MDK (Midkine), Homo sapiens [P21741] (entries 1 to 205 of 411)

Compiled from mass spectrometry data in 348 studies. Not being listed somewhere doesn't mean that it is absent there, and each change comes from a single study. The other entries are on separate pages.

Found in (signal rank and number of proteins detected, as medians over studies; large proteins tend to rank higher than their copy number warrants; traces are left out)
* differentiated SH-SY5Y cells | no. 110 of 1300 (1 study)
* iPSC-derived neural stem cells (Homo sapiens with Zika virus) | no. 120 of 1500 (1 study)
* telencephalic organoids | no. 280 of 5900 (1 study)
* brainstem organoids | no. 230 of 3000 (1 study)
* neural stem cell spheroids | no. 290 of 2600 (1 study)
* iPSC-derived midbrain progenitor cells | no. 520 of 6700 (1 study)
* iPSC-derived neural stem cells (Homo sapiens with Dengue virus) | no. 250 of 1500 (1 study)
* iPSC-derived midbrain dopaminergic neurons | no. 550 of 6800 (2 studies, 410 to 680)
* saliva (microbial community with Homo sapiens) | no. 260 of 1400 (1 study)
* follicular fluid | no. 240 of 980 (1 study)
* NCI-H660 cells | no. 740 of 9500 (1 study)
* 3D bone model | no. 440 of 3300 (1 study)
* nucleus pulposus | no. 230 of 830 (1 study)
* iPSC-derived astrocytes (Homo sapiens with JC polyomavirus) | no. 700 of 7600 (1 study)
* uterine fluid | no. 470 of 2400 (1 study)
* frontal lobe | no. 580 of 3000 (1 study)
* bronchoalveolar lavage fluid | no. 510 of 2000 (1 study)
* NP/inner annulus fibrosus | no. 380 of 990 (1 study)
* cardiac endothelial cells | no. 1100 of 8400 (1 study)
* midbrain organoids | no. 970 of 6300 (1 study)
* Merkel cell carcinoma xenograft tumor (Homo sapiens with Mus musculus) | no. 1300 of 11000 (1 study)
* kidney endothelial cells | no. 1200 of 8500 (1 study)
* lentoid bodies | no. 1200 of 8700 (1 study)
* hESC-derived organoids | no. 1200 of 7200 (1 study)
* aqueous humor | no. 480 of 1100 (3 studies, 300 to 590)
* articular cartilage | no. 370 of 630 (1 study)
* ovary | no. 900 of 3600 (2 studies, 770 to 1000)
* ovarian carcinoma | no. 1000 of 4400 (1 study)
* iPSC-derived cardioids | no. 1000 of 4600 (1 study)
* sperm | no. 880 of 3300 (8 studies, middle half 700 to 1200)
* inner annulus fibrosus | no. 470 of 970 (1 study)
* neural stem cells | no. 1500 of 8400 (2 studies, 560 to 2400)
* NT2-D1 cells | no. 1200 of 4800 (1 study)
* blood outgrowth endothelial cells | no. 1500 of 8300 (1 study)
* prostate tumor orthograft (Homo sapiens with Mus musculus) | no. 950 of 3000 (1 study)
* iPSC-derived cardiomyocytes | no. 1400 of 6300 (4 studies, 1000 to 2200)
* lung endothelial cells | no. 1700 of 8500 (1 study)
* choroid plexus organoids | no. 1500 of 6300 (1 study)
* intestine | no. 860 of 2200 (1 study)
* iPSC-derived cardiac cells | no. 1600 of 6800 (1 study)
* semen | no. 820 of 1800 (1 study)
* retinal pigment epithelium | no. 1700 of 7100 (1 study)
* brain endothelial cells | no. 1900 of 8500 (1 study)
* HPAF-II cells | no. 1100 of 2700 (1 study)
* liver endothelial cells | no. 1900 of 8400 (1 study)
* H9 embryonic stem cells | no. 1400 of 4600 (1 study)
* outer annulus fibrosus | no. 830 of 1500 (1 study)
* ovarian tumor | no. 1800 of 7300 (3 studies, 1500 to 2400)
* induced neurons | no. 1800 of 7000 (4 studies, 330 to 3800)
* Ishikawa cells | no. 1800 of 6800 (1 study)
* SW620 cells | no. 1900 of 7200 (1 study)
* tumor | no. 1800 of 6200 (1 study)
* cerebral organoids | no. 1800 of 6100 (7 studies, 410 to 3600)
* Huh7 xenograft tumor (Homo sapiens with Mus musculus) | no. 1500 of 4400 (1 study)
* mesenchymal stem cells | no. 1900 of 6800 (1 study)
* perirhinal cortex | no. 1700 of 4900 (1 study)
* sputum | no. 1100 of 1900 (2 studies, 960 to 1200)
* dental pulp stem cells | no. 1600 of 4400 (1 study)
* kidney organoids | no. 1500 of 3800 (2 studies, 840 to 2100)
* bronchial epithelial cells | no. 1500 of 3700 (1 study)
* H441 cells | no. 2100 of 7600 (3 studies, 1700 to 4200)
* induced pluripotent stem cells | no. 2200 of 7700 (12 studies, middle half 1600 to 3400)
* teratoma | no. 1400 of 3400 (1 study)
* cardiac microtissue | no. 1400 of 3300 (1 study)
* tear fluid | no. 1200 of 2400 (5 studies, 720 to 1800)
* iPSC-derived neurons | no. 2200 of 7400 (4 studies, 110 to 4000)
* aortic valve | no. 1600 of 3800 (1 study)
* heart | no. 1600 of 3600 (2 studies, 1400 to 1800)
* trophectoderm-like cells | no. 2400 of 8600 (1 study)
* craniopharyngioma | no. 1600 of 3600 (1 study)
* embryoid bodies | no. 2300 of 7200 (1 study)
* Huh7 cells (Homo sapiens with Severe acute respiratory syndrome coronavirus 2) | no. 2300 of 7600 (1 study)
* amniotic fluid | no. 1100 of 1800 (1 study)
* induced hepatocytes | no. 2100 of 5900 (1 study)
* BT-549 cells | no. 2300 of 7000 (3 studies, 1700 to 3000)
* DAOY cells | no. 2300 of 7000 (1 study)
* stem cell-derived cardiomyocyte aggregates | no. 1700 of 4000 (1 study)
* CHME3 cells | no. 1700 of 3800 (1 study)
* Ewing sarcoma xenograft tumors (Homo sapiens with Mus musculus) | no. 2100 of 5600 (1 study)
* RD cells (Homo sapiens with Enterovirus A71) | no. 1400 of 2600 (1 study)
* aortic endothelial cells | no. 2600 of 8600 (1 study)
* pancreatic β-like cell spheroids | no. 1400 of 2400 (1 study)
* embryonic stem cells | no. 2600 of 8100 (4 studies, 1600 to 5600)
* iPSC-derived astrocytes | no. 2200 of 6000 (2 studies, 1200 to 3200)
* stem cell-derived cerebral organoids | no. 2200 of 5600 (1 study)
* RKO cells | no. 1900 of 4200 (3 studies, 1800 to 2900)
* AsPC-1 cells | no. 2000 of 4600 (2 studies, 1400 to 2600)
* SK-N-BE(2) cells | no. 2600 of 7600 (1 study)
* coronary artery smooth muscle cells | no. 2000 of 4000 (1 study)
* neural progenitor cells | no. 2600 of 7300 (3 studies, 2000 to 3000)
* CFPAC-1 cells | no. 1500 of 2300 (1 study)
* cortical organoids | no. 2400 of 5500 (2 studies, 1300 to 3400)
* pancreatic tumor | no. 2900 of 8200 (2 studies, 2400 to 3500)
* COR-L24 cells | no. 3000 of 8500 (1 study)
* iPSC-derived neural cells | no. 3000 of 8300 (1 study)
* microglia | no. 2800 of 7200 (1 study)
* endometrium | no. 2100 of 4000 (1 study)
* cardiac organoids | no. 2400 of 5200 (2 studies, 1500 to 3300)
* breast | no. 2700 of 6600 (2 studies, 1600 to 3900)
* pancreatic cancer cell lines | no. 2000 of 3500 (1 study)
* HaCaT cells (Homo sapiens with Human alphaherpesvirus 1) | no. 2600 of 5800 (1 study)
* neurons | no. 2600 of 5800 (1 study)
* MKL-1 cells (Homo sapiens with Merkel cell polyomavirus) | no. 2200 of 3900 (1 study)
* foreskin fibroblasts | no. 3000 of 7200 (1 study)
* MCF-7 cells | no. 3000 of 7400 (5 studies, 870 to 5600)
* intestinal organoid monolayers (Homo sapiens with microbial community) | no. 2800 of 6300 (1 study)
* naive pluripotent stem cells | no. 2300 of 4300 (1 study)
* BT40 cells | no. 2500 of 4600 (1 study)
* pluripotent stem cell-derived neurons | no. 2400 of 4100 (1 study)
* olfactory mucosa | no. 2100 of 3300 (1 study)
* HaCaT cells | no. 3300 of 7700 (2 studies, 2400 to 4100)
* gastric cancer cell lines | no. 3200 of 7500 (1 study)
* double-positive cells | no. 2800 of 5800 (1 study)
* BT-474 cells | no. 3400 of 8000 (2 studies, 1600 to 5200)
* GSC456 glioblastoma stem cells | no. 3200 of 7000 (1 study)
* Huh7 cells (Homo sapiens with MERS coronavirus) | no. 3200 of 6900 (1 study)
* HFFF-TERT fibroblasts (Homo sapiens with Human betaherpesvirus 5) | no. 3400 of 7800 (1 study)
* pluripotent stem cells | no. 2900 of 5600 (1 study)
* Caco-2 cells (Homo sapiens with Severe acute respiratory syndrome coronavirus 2) | no. 3000 of 6100 (2 studies, 2300 to 3800)
* brain organoids (Homo sapiens with Oropouche virus) | no. 2800 of 5200 (1 study)
* HUVEC | no. 3600 of 8500 (3 studies, 1200 to 4100)
* SW480 cells | no. 3500 of 8000 (2 studies, 2700 to 4300)
* jejunal mucosa | no. 3200 of 6400 (1 study)
* renal proximal tubular epithelial cells | no. 3200 of 6400 (1 study)
* valve interstitial cells | no. 3500 of 7600 (1 study)
* HT-29 cells | no. 3900 of 9400 (2 studies, 3500 to 4400)
* CA1 region of hippocampus | no. 3000 of 5300 (1 study)
* U2OS cells | no. 2900 of 5200 (4 studies, 2000 to 5200)
* renal proximal tubular epithelial cells (Homo sapiens with BK polyomavirus) | no. 3300 of 6400 (1 study)
* nasal mucosa | no. 2600 of 4000 (1 study)
* iPSC-derived retinal pigment epithelium | no. 3600 of 7600 (1 study)
* 293T cells (Homo sapiens with Severe acute respiratory syndrome coronavirus 2) | no. 3600 of 7600 (1 study)
* SH-SY5Y cells | no. 3600 of 7500 (10 studies, middle half 2100 to 5200)
* colorectal tumor | no. 4200 of 10000 (1 study)
* lung | no. 4000 of 8800 (3 studies, 2300 to 4200)
* 293T cells | no. 3800 of 7600 (1 study)
* THP-1 cells | no. 3400 of 6300 (2 studies, 2500 to 4300)
* EBC-1 cells | no. 3700 of 7100 (1 study)
* HAP1 cells | no. 3800 of 7400 (6 studies, 850 to 6400)
* Caco-2 cells | no. 3800 of 7400 (1 study)
* SK-N-SH cells (Homo sapiens with Severe acute respiratory syndrome coronavirus 2) | no. 3000 of 4600 (1 study)
* thoracic aorta | no. 3700 of 6800 (1 study)
* SW1990 cells | no. 3800 of 7000 (1 study)
* Huh7 cells (Homo sapiens with SARS coronavirus) | no. 3600 of 6500 (1 study)
* HCT116 cells | no. 3400 of 5600 (10 studies, middle half 2100 to 4100)
* iPSC-derived neuronal cells | no. 4000 of 7600 (1 study)
* Huh7 cells | no. 4000 of 7500 (6 studies, 550 to 6200)
* PANC-1 cells | no. 4300 of 8600 (1 study)
* pancreatic neuroendocrine neoplasm | no. 3900 of 7000 (1 study)
* HepG2 cells | no. 4300 of 8200 (7 studies, 1000 to 6000)
* OVCAR-8 cells | no. 3900 of 6600 (1 study)
* HEK293T cells | no. 4000 of 7200 (4 studies, 2600 to 6400)
* H4 cells | no. 3500 of 5100 (1 study)
* K029A cells | no. 3800 of 6300 (1 study)
* metastatic pancreatic ductal adenocarcinoma tumor | no. 4100 of 7000 (1 study)
* IGROV1 cells | no. 3600 of 5200 (1 study)
* blastocyst | no. 3800 of 5800 (1 study)
* K562 cells | no. 4200 of 7300 (5 studies, 1300 to 5900)
* HCCLM3 cells | no. 3800 of 5800 (1 study)
* iPS cells | no. 4200 of 7100 (2 studies, 2600 to 5900)
* HFFF2 cells | no. 4400 of 6700 (1 study)
* HFFF-TERT fibroblasts (Homo sapiens with human cytomegalovirus) | no. 4600 of 7300 (1 study)
* MDA-MB-468 cells | no. 4700 of 7400 (2 studies, 2600 to 6900)
* HMC3 cells | no. 5000 of 8200 (1 study)
* fibroblasts (Homo sapiens with human cytomegalovirus) | no. 4600 of 6600 (1 study)
* Calu-3 cells | no. 4900 of 7400 (1 study)
* SU.86.86 cells | no. 5300 of 7900 (1 study)
* medulloblastoma | no. 5300 of 7700 (2 studies, 4900 to 5700)
* NALM-6 cells | no. 5700 of 8100 (1 study)
* head and neck squamous cell carcinoma tumor | no. 6000 of 9200 (1 study)
* JJN-3 cells | no. 5900 of 8400 (1 study)

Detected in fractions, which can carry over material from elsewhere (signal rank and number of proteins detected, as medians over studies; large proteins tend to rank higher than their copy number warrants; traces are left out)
* neuroblastoma tumoroids, culture medium | no. 9 of 1200 (1 study)
* T24 cells, extracellular matrix | no. 19 of 880 (1 study)
* iPSC-derived cardiomyocytes, culture medium | no. 44 of 1500 (1 study)
* J82 cells, extracellular matrix | no. 26 of 430 (1 study)
* AGS cells, extracellular vesicles | no. 53 of 1400 (1 study)
* HEK293 cells, culture medium | no. 71 of 2500 (1 study)
* H3255 cells, culture medium | no. 43 of 840 (1 study)
* cerebral organoids, extracellular vesicles | no. 53 of 1300 (1 study)
* tumoroids, culture medium | no. 43 of 760 (1 study)
* HepG2 cells, culture medium | no. 56 of 1100 (1 study)
* Man-13 embryonic stem cells, culture medium | no. 83 of 2300 (1 study)
* LoVo cells, culture medium | no. 100 of 2100 (1 study)
* iPSC-derived astrocytes, extracellular vesicles | no. 140 of 3600 (1 study)
* HEK293T cells, extracellular vesicles | no. 120 of 2300 (4 studies, 34 to 300)
* HCT116 cells, culture medium | no. 130 of 2400 (2 studies, 95 to 160)
* AGS cells, extracellular vesicles (Homo sapiens with Helicobacter pylori) | no. 110 of 1600 (1 study)
* RKO cells, culture medium | no. 140 of 2200 (1 study)
* iPSC-derived cardiac fibroblast matrix, decellularized extracellular matrix | no. 240 of 5700 (1 study)
* HCC4011 cells, culture medium | no. 95 of 850 (1 study)
* iPSC-derived astrocytes, culture medium | no. 190 of 3100 (1 study)
* LAPC-4 cells, extracellular vesicles | no. 260 of 5600 (1 study)
* HaCaT cells, culture medium | no. 130 of 1300 (1 study)
* kidney organoids, cellular fraction | no. 250 of 4100 (1 study)
* kidney organoids, extracellular matrix | no. 250 of 3500 (1 study)
* COLO 205 cells, culture medium | no. 200 of 2200 (1 study)
* HS-5 cells, culture medium | no. 200 of 1900 (1 study)
* frontal cortex, sarkosyl-insoluble fraction | no. 230 of 2100 (1 study)
* HEK293 cells, extracellular vesicles | no. 140 of 770 (1 study)
* H522 cells, culture medium | no. 180 of 1300 (1 study)
* PANC-1 cells, culture medium | no. 210 of 1600 (1 study)
* HT-29 cells, culture medium | no. 250 of 2200 (1 study)
* MDA-MB-468 cells, culture medium | no. 270 of 2400 (1 study)
* pancreatic stellate cells, culture medium | no. 180 of 1100 (1 study)
* HCC4006 cells, culture medium | no. 160 of 850 (1 study)